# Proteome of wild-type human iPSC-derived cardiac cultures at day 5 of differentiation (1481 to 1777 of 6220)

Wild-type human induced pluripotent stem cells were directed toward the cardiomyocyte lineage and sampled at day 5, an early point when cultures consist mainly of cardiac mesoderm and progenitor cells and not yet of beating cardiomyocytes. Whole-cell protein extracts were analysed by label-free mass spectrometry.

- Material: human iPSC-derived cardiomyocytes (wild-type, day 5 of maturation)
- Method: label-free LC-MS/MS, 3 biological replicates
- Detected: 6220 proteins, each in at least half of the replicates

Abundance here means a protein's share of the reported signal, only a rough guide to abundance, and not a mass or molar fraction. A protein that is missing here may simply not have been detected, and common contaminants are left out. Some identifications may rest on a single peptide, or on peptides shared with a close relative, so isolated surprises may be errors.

Elongation factor G, mitochondrial (GFM1): 67 ppm; E3 ubiquitin-protein ligase UHRF2 (UHRF2): 67 ppm; DENN domain-containing protein 10 (DENND10): 67 ppm; Ragulator complex protein LAMTOR2 (LAMTOR2): 67 ppm; M-phase phosphoprotein 6 (MPHOSPH6): 67 ppm; Cell growth-regulating nucleolar protein (LYAR): 67 ppm; Propionyl-CoA carboxylase beta chain, mitochondrial (PCCB): 67 ppm; Exosome complex exonuclease RRP44 (DIS3): 67 ppm; Protein phosphatase Slingshot homolog 3 (SSH3): 67 ppm; Importin-4 (IPO4): 67 ppm; Tumor protein D54 (TPD52L2): 67 ppm; Heterogeneous nuclear ribonucleoprotein L-like (HNRNPLL): 67 ppm; Cyclic nucleotide-binding domain-containing protein 2 (CNBD2): 67 ppm; Tyrosine-protein phosphatase non-receptor type 1 (PTPN1): 67 ppm; Importin subunit alpha-4 (KPNA3): 67 ppm.
DnaJ homolog subfamily B member 11 (DNAJB11): 67 ppm; Rab11 family-interacting protein 1 (RAB11FIP1): 67 ppm; Metaxin-2 (MTX2): 67 ppm; UBX domain-containing protein 7 (UBXN7): 67 ppm; Formyltetrahydrofolate synthetase (MTHFD1L): 66 ppm; Deoxyribonuclease TATDN1 (TATDN1): 66 ppm; HCG2044781 (PEDS1-UBE2V1): 66 ppm; DnaJ homolog subfamily C member 3 (DNAJC3): 66 ppm; Elongin-B (ELOB): 66 ppm; Sorbitol dehydrogenase (SORD): 66 ppm; Nucleoporin Nup43 (NUP43): 66 ppm; Protein IMPACT (IMPACT): 66 ppm; Transport and Golgi organization protein 1 homolog (MIA3): 66 ppm; Lethal(2) giant larvae protein homolog 1 (LLGL1): 66 ppm; NADH dehydrogenase [ubiquinone] 1 alpha subcomplex assembly factor 4 (NDUFAF4): 66 ppm.
eIF5-mimic protein 1 (BZW2): 66 ppm; U3 small nucleolar ribonucleoprotein protein MPP10 (MPHOSPH10): 66 ppm; DNA (cytosine-5)-methyltransferase 3B (DNMT3B): 66 ppm; Symplekin (SYMPK): 66 ppm; NADH dehydrogenase [ubiquinone] iron-sulfur protein 8, mitochondrial (NDUFS8): 65 ppm; Late endosomal/lysosomal adaptor and MAPK and MTOR activator 4 (LAMTOR4): 65 ppm; Dolichol-phosphate mannosyltransferase subunit 1 (DPM1): 65 ppm; Microfibrillar-associated protein 1 (MFAP1): 65 ppm; Rab-like protein 3 (RABL3): 65 ppm; Polypyrimidine tract-binding protein 2 (PTBP2): 65 ppm; Tissue factor (F3): 65 ppm; RNA helicase aquarius (AQR): 65 ppm; ADP-ribosylation factor-like protein 2 (ARL2): 65 ppm; Nuclear pore complex protein Nup50 (NUP50): 65 ppm; Protein transport protein Sec24C (SEC24C): 65 ppm.
Vesicle-fusing ATPase (NSF): 65 ppm; Thioredoxin-like protein 1 (TXNL1): 65 ppm; DnaJ homolog subfamily C member 2 (DNAJC2): 65 ppm; SWI/SNF-related matrix-associated actin-dependent regulator of chromatin subfamily B member 1 (SMARCB1): 65 ppm; Tyrosine-protein kinase transmembrane receptor ROR2 (ROR2): 65 ppm; Heat shock 27kDa protein family, member 7 (Cardiovascular), isoform CRA_c (HSPB7): 65 ppm; Small ribosomal subunit protein uS12m (MRPS12): 65 ppm; Lipoamide acyltransferase component of branched-chain alpha-keto acid dehydrogenase complex, mitochondrial (DBT): 65 ppm; WD repeat-containing protein 82 (WDR82): 65 ppm; Elongator complex protein 1 (ELP1): 65 ppm; Programmed cell death 6-interacting protein (PDCD6IP): 64 ppm; NADH dehydrogenase [ubiquinone] flavoprotein 2, mitochondrial (NDUFV2): 64 ppm; Cdc42-interacting protein 4 (TRIP10): 64 ppm; Ras-related protein Rap-1b (RAP1B): 64 ppm; Cytoplasmic dynein 1 intermediate chain 1 (DYNC1I1): 64 ppm.
DNA-directed RNA polymerase II subunit RPB3 (POLR2C): 64 ppm; Dual specificity protein phosphatase 23 (DUSP23): 64 ppm; Spindle and kinetochore-associated protein 3 (SKA3): 64 ppm; Microsomal prostaglandin E synthase 2 (PTGES2): 64 ppm; Protein sel-1 homolog 1 (SEL1L): 64 ppm; Malignant T-cell-amplified sequence 1 (MCTS1): 64 ppm; Thioredoxin domain-containing protein 12 (TXNDC12): 64 ppm; ADP-ribosylation factor-binding protein GGA3 (GGA3): 64 ppm; V-type proton ATPase subunit B, brain isoform (ATP6V1B2): 64 ppm; N-alpha-acetyltransferase 15, NatA auxiliary subunit (NAA15): 64 ppm; Condensin complex subunit 2 (NCAPH): 64 ppm; Replication factor C subunit 2 (RFC2): 63 ppm; Dynein light chain Tctex-type 1 (DYNLT1): 63 ppm; U3 small nucleolar RNA-associated protein 4 homolog (UTP4): 63 ppm; Transcriptional repressor protein YY1 (YY1): 63 ppm.
Rab-like protein 6 (RABL6): 63 ppm; Lymphoid-specific helicase (HELLS): 63 ppm; Delta(14)-sterol reductase LBR (LBR): 63 ppm; SPARC (SPARC): 63 ppm; VIP36-like protein (LMAN2L): 63 ppm; Aldehyde dehydrogenase family 16 member A1 (ALDH16A1): 63 ppm; Protein BUD31 homolog (BUD31): 63 ppm; Cyclin-K (CCNK): 63 ppm; AP-1 complex subunit gamma-1 (AP1G1): 63 ppm; Transducin-like enhancer protein 3 (TLE3): 63 ppm; Transmembrane protein 209 (TMEM209): 63 ppm; SCY1-like protein 2 (SCYL2): 63 ppm; Peptidyl-prolyl cis-trans isomerase FKBP2 (FKBP2): 63 ppm; Coiled-coil domain-containing protein 90B, mitochondrial (CCDC90B): 63 ppm; Allograft inflammatory factor 1-like (AIF1L): 63 ppm.
AP-2 complex subunit alpha-2 (AP2A2): 63 ppm; Serine/arginine-rich-splicing factor 11 (SRSF11): 63 ppm; Histone chaperone ASF1B (ASF1B): 63 ppm; DNA topoisomerase 2-alpha (TOP2A): 62 ppm; Complex I-B14 (NDUFA6): 62 ppm; Hsp90 co-chaperone Cdc37-like 1 (CDC37L1): 62 ppm; Programmed cell death protein 6 (PDCD6): 62 ppm; Non-specific serine/threonine protein kinase (OXSR1): 62 ppm; Band 4.1-like protein 3 (EPB41L3): 62 ppm; Ubiquitin-ribosomal protein eS31 fusion protein (RPS27A): 62 ppm; (E3-independent) E2 ubiquitin-conjugating enzyme (UBE2O): 62 ppm; Pyruvate dehydrogenase phosphatase regulatory subunit, mitochondrial (PDPR): 62 ppm; HBS1-like protein (HBS1L): 62 ppm; AP-3 complex subunit mu-2 (AP3M2): 62 ppm; Vasodilator-stimulated phosphoprotein (VASP): 62 ppm.
COP9 signalosome complex subunit 5 (COPS5): 62 ppm; FGGY_N domain-containing protein (A0A0B4J2A0): 62 ppm; NAD(P) transhydrogenase, mitochondrial (NNT): 62 ppm; Sorting and assembly machinery component 50 homolog (SAMM50): 62 ppm; 2',3'-cyclic-nucleotide 3'-phosphodiesterase (CNP): 62 ppm; Protein transport protein Sec23B (SEC23B): 62 ppm; Non-selective voltage-gated ion channel VDAC3 (VDAC3): 62 ppm; U6 snRNA-associated Sm-like protein LSm3 (LSM3): 62 ppm; Small ribosomal subunit protein mS27 (MRPS27): 62 ppm; Cleavage and polyadenylation specificity factor subunit 3 (CPSF3): 62 ppm; 4-trimethylaminobutyraldehyde dehydrogenase (ALDH9A1): 62 ppm; Clustered mitochondria protein homolog (CLUH): 62 ppm; REST corepressor 2 (RCOR2): 62 ppm; Phosphomannomutase (PMM2): 61 ppm; Protein unc-45 homolog A (UNC45A): 61 ppm.
Pyrroline-5-carboxylate reductase 2 (PYCR2): 61 ppm; Kinesin-like protein KIF11 (KIF11): 61 ppm; Nuclear pore complex protein Nup98-Nup96 (NUP98): 61 ppm; Nuclear pore complex protein Nup155 (NUP155): 61 ppm; Ankyrin repeat domain-containing protein 1 (ANKRD1): 61 ppm; Drebrin-like protein (DBNL): 61 ppm; Importin-11 (IPO11): 61 ppm; Probable U3 small nucleolar RNA-associated protein 11 (UTP11): 61 ppm; SRSF protein kinase 1 (SRPK1): 61 ppm; Probable ATP-dependent RNA helicase DDX47 (DDX47): 61 ppm; Mitogen-activated protein kinase 1 (MAPK1): 61 ppm; Nucleoporin Nup37 (NUP37): 61 ppm; Zinc finger protein ubi-d4 (DPF2): 61 ppm; Nck-associated protein 1 (NCKAP1): 60 ppm; Protein phosphatase 3 catalytic subunit alpha (PPP3CA): 60 ppm.
Phosphatidylinositol 3,4,5-trisphosphate-dependent Rac exchanger 1 protein (PREX1): 60 ppm; Alpha-taxilin (TXLNA): 60 ppm; AP-3 complex subunit mu-1 (AP3M1): 60 ppm; Ubiquitin domain-containing protein UBFD1 (UBFD1): 60 ppm; Large ribosomal subunit protein uL23m (MRPL23): 60 ppm; Small ribosomal subunit protein mS29 (DAP3): 60 ppm; Protein AATF (AATF): 60 ppm; TP53-binding protein 1 (TP53BP1): 60 ppm; Small ribosomal subunit protein uS11m (MRPS11): 60 ppm; Lysosomal alpha-mannosidase (MAN2B1): 60 ppm; Cyclin-dependent kinase 4 (CDK4): 60 ppm; Nucleoredoxin (NXN): 60 ppm; Mini-chromosome maintenance complex-binding protein (MCMBP): 60 ppm; Non-homologous end-joining factor 1 (NHEJ1): 59 ppm; Cadherin-1 (CDH1): 59 ppm.
Glutaredoxin-1 (GLRX): 59 ppm; Nucleolar and coiled-body phosphoprotein 1 (NOLC1): 59 ppm; Sec1 family domain-containing protein 1 (SCFD1): 59 ppm; Ubiquitin thioesterase OTU1 (YOD1): 59 ppm; Neural cell adhesion molecule 1 (NCAM1): 59 ppm; Coatomer subunit zeta (COPZ1): 59 ppm; Aldehyde dehydrogenase family 3 member A2 (ALDH3A2): 59 ppm; ElaC homolog protein 2 (ELAC2): 59 ppm; Copper transport protein ATOX1 (ATOX1): 59 ppm; Purine nucleoside phosphorylase (PNP): 59 ppm; Vacuolar protein sorting-associated protein 4B (VPS4B): 59 ppm; Vesicle-associated membrane protein-associated protein B/C (VAPB): 59 ppm; HLA class I histocompatibility antigen, B alpha chain (HLA-B): 59 ppm; Adipocyte plasma membrane-associated protein (APMAP): 59 ppm; Golgi reassembly-stacking protein 1 (GORASP1): 59 ppm.
CTP:phosphoethanolamine cytidylyltransferase (PCYT2): 59 ppm; Rab proteins geranylgeranyltransferase component A 1 (CHM): 59 ppm; Hydroxysteroid dehydrogenase-like protein 2 (HSDL2): 58 ppm; Serine dehydratase-like (SDSL): 58 ppm; Cytosolic acyl coenzyme A thioester hydrolase (ACOT7): 58 ppm; Cyclin-dependent kinase 2 (CDK2): 58 ppm; DnaJ homolog subfamily A member 2 (DNAJA2): 58 ppm; Ribonuclease P protein subunit p20 (POP7): 58 ppm; Cell adhesion molecule 1 (CADM1): 58 ppm; Nicotinate-nucleotide pyrophosphorylase [carboxylating] (QPRT): 58 ppm; Vertnin (VRTN): 58 ppm; Plakophilin-2 (PKP2): 58 ppm; Ninein-like protein (NINL): 58 ppm; Mediator of RNA polymerase II transcription subunit 4 (MED4): 58 ppm; Interferon regulatory factor 3 (IRF3): 58 ppm.
RNA-binding protein with multiple splicing 2 (RBPMS2): 58 ppm; Galactokinase (GALK1): 58 ppm; Eukaryotic translation initiation factor 1b (EIF1B): 58 ppm; Ras-related C3 botulinum toxin substrate 1 (RAC1): 58 ppm; Exocyst complex component 7 (EXOC7): 58 ppm; Multifunctional methyltransferase subunit TRM112-like protein (TRMT112): 58 ppm; Y-box-binding protein 1 (YBX1): 58 ppm; Ubiquitin carboxyl-terminal hydrolase 39 (USP39): 58 ppm; Protein PALS2 (PALS2): 58 ppm; Histone H2B type 2-E (H2BC21): 58 ppm; Polypeptide N-acetylgalactosaminyltransferase 1 (GALNT1): 58 ppm; U4/U6 small nuclear ribonucleoprotein Prp31 (PRPF31): 58 ppm; Protein phosphatase 1B (PPM1B): 57 ppm; Adenosylhomocysteinase 3 (AHCYL2): 57 ppm; CCR4-NOT transcription complex subunit 1 (CNOT1): 57 ppm.
Large ribosomal subunit protein bL21m (MRPL21): 57 ppm; Arf-GAP domain and FG repeat-containing protein 1 (AGFG1): 57 ppm; THO complex subunit 5 (THOC5): 57 ppm; Eukaryotic peptide chain release factor GTP-binding subunit ERF3B (GSPT2): 57 ppm; Enoyl-CoA delta isomerase 1, mitochondrial (ECI1): 57 ppm; Isobutyryl-CoA dehydrogenase, mitochondrial (ACAD8): 57 ppm; PRKR-interacting protein 1 (PRKRIP1): 57 ppm; Metal cation symporter ZIP14 (SLC39A14): 57 ppm, seen in 2 of 3; Ribonucleoprotein PTB-binding 1 (RAVER1): 57 ppm; RNA-binding protein 14 (RBM14): 57 ppm; Ubiquitin carboxyl-terminal hydrolase 11 (USP11): 57 ppm; Death-associated protein 1 (DAP): 57 ppm; Ribosome production factor 2 homolog (RPF2): 57 ppm; Protein phosphatase 1 regulatory subunit 7 (PPP1R7): 56 ppm; Microtubule-associated protein (MAP4): 56 ppm.
Grancalcin (GCA): 56 ppm; Nucleolar protein 6 (NOL6): 56 ppm; Protein NDRG2 (NDRG2): 56 ppm; Sterol carrier protein 2 (SCP2): 56 ppm; Receptor-interacting serine/threonine-protein kinase 2 (RIPK2): 56 ppm; Transcriptional enhancer factor TEF-1 (TEAD1): 56 ppm; Exosome complex component RRP46 (EXOSC5): 56 ppm; Cystathionine gamma-lyase (CTH): 56 ppm; Branched-chain-amino-acid aminotransferase, cytosolic (BCAT1): 56 ppm; Activity-dependent neuroprotector homeobox protein (ADNP): 56 ppm; Zyxin (ZYX): 56 ppm; NIF3-like protein 1 (NIF3L1): 56 ppm; Pseudouridylate synthase 7 homolog (PUS7): 56 ppm; Polypyrimidine tract-binding protein 3 (PTBP3): 56 ppm; DNA fragmentation factor subunit alpha (DFFA): 56 ppm.
Histone PARylation factor 1 (HPF1): 56 ppm; Tyrosine--tRNA ligase, mitochondrial (YARS2): 56 ppm; Cingulin (CGN): 56 ppm; ERO1-like protein alpha (ERO1A): 56 ppm; Actin-histidine N-methyltransferase (SETD3): 56 ppm; ER membrane protein complex subunit 1 (EMC1): 56 ppm; Protein transport protein sec16 (SEC16A): 56 ppm; DnaJ homolog subfamily C member 21 (DNAJC21): 56 ppm; Coiled-coil domain-containing protein 6 (CCDC6): 56 ppm; RNA-binding protein Musashi homolog 1 (MSI1): 55 ppm; Derlin-2 (DERL2): 55 ppm; Prostasin (PRSS8): 55 ppm; Protein phosphatase 1H (PPM1H): 55 ppm; Ribosome biogenesis protein BOP1 (BOP1): 55 ppm; Disks large homolog 1 (DLG1): 55 ppm.
Protein TFG (TFG): 55 ppm; Cell division cycle protein 16 homolog (CDC16): 55 ppm; Protein phosphatase 1G (PPM1G): 55 ppm; Protein lin-7 homolog C (LIN7C): 55 ppm; THO complex subunit 2 (THOC2): 55 ppm; Kinesin-like protein (KIF5C): 55 ppm; Adenosine 5'-monophosphoramidase HINT2 (HINT2): 55 ppm; Small ribosomal subunit protein eS4, Y isoform 1 (RPS4Y1): 55 ppm; DNA methyltransferase 1-associated protein 1 (DMAP1): 55 ppm, seen in 2 of 3; Proteasome subunit beta type-6 (PSMB6): 55 ppm; Mitochondrial-processing peptidase subunit beta (PMPCB): 55 ppm; B-cell receptor-associated protein 31 (BCAP31): 55 ppm; CAAX prenyl protease 1 homolog (ZMPSTE24): 54 ppm; Sterol O-acyltransferase 1 (SOAT1): 54 ppm; BRISC and BRCA1-A complex member 2 (BABAM2): 54 ppm.
Serine hydrolase RBBP9 (RBBP9): 54 ppm; RNA polymerase-associated protein LEO1 (LEO1): 54 ppm; WD repeat-containing protein 26 (WDR26): 54 ppm; Leucine-rich repeat and WD repeat-containing protein 1 (LRWD1): 54 ppm; Proline-, glutamic acid- and leucine-rich protein 1 (PELP1): 54 ppm; Cytochrome c oxidase polypeptide Va (COX5A): 54 ppm; NTF2-related export protein 1 (NXT1): 54 ppm; Protein O-mannosyl-transferase TMTC3 (TMTC3): 54 ppm; Prolyl 3-hydroxylase 1 (P3H1): 54 ppm; 1,4-alpha-glucan-branching enzyme (GBE1): 54 ppm; Importin-9 (IPO9): 54 ppm; Coronin (CORO7-PAM16): 54 ppm; Thyroid receptor-interacting protein 6 (TRIP6): 54 ppm; YEATS domain-containing protein 4 (YEATS4): 53 ppm; ATP5MF-PTCD1 readthrough (ATP5MF-PTCD1): 53 ppm.
Protein FAM184B (FAM184B): 53 ppm; Serine protease inhibitor Kazal-type 5 (SPINK5): 53 ppm; Synaptosomal-associated protein 23 (SNAP23): 53 ppm; Endothelin-converting enzyme 1 (ECE1): 53 ppm; Damage-control phosphatase ARMT1 (ARMT1): 53 ppm; Obscurin-like protein 1 (OBSL1): 53 ppm; LanC-like protein 2 (LANCL2): 53 ppm; Prolow-density lipoprotein receptor-related protein 1 (LRP1): 53 ppm; Serine/threonine-protein phosphatase 4 regulatory subunit 1 (PPP4R1): 53 ppm; CDC42 small effector protein 2 (CDC42SE2): 53 ppm; Alpha-soluble NSF attachment protein (NAPA): 53 ppm; ATP-binding cassette sub-family F member 2 (ABCF2): 53 ppm; Syndecan binding protein (Syntenin), isoform CRA_a (SDCBP): 53 ppm; RNA-binding protein 12 (RBM12): 53 ppm; Sphingosine-1-phosphate lyase 1 (SGPL1): 53 ppm.
Nardilysin (NRDC): 53 ppm; General transcription factor 3C polypeptide 1 (GTF3C1): 53 ppm; eIF5-mimic protein 2 (BZW1): 53 ppm; Hydroxymethylbilane synthase (HMBS): 53 ppm; Lysosomal cobalamin transport escort protein LMBD1 (LMBRD1): 53 ppm; Exosome complex component RRP4 (EXOSC2): 53 ppm; Pyridoxal-dependent decarboxylase domain-containing protein 1 (PDXDC1): 53 ppm; Trafficking protein particle complex subunit 13 (TRAPPC13): 52 ppm; PMS1 protein homolog 1 (PMS1): 52 ppm; LYR motif-containing protein 9 (J3KTA2): 52 ppm; Small nuclear ribonucleoprotein E (SNRPE): 52 ppm; Cardiomyopathy-associated protein 5 (CMYA5): 52 ppm.